3-Hydroxypyridine

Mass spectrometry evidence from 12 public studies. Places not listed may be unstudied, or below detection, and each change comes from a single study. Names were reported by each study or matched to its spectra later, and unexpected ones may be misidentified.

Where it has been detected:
* blood plasma (Homo sapiens); 2 studies
* blood serum (Homo sapiens); 2 studies
* blood serum (Mus musculus); 2 studies
* skeletal muscle (Bos taurus); 1 study
* cultured cells (Chlamydomonas reinhardtii); 1 study
* feces (Homo sapiens); 1 study
* brain (Mesocricetus auratus); 1 study
* fruit (Phoenix dactylifera); 1 study

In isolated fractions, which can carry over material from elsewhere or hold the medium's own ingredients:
* skeletal muscle, mitochondrial matrix (Mus musculus); 1 study
* skeletal muscle, extramitochondrial buffer (Mus musculus); 1 study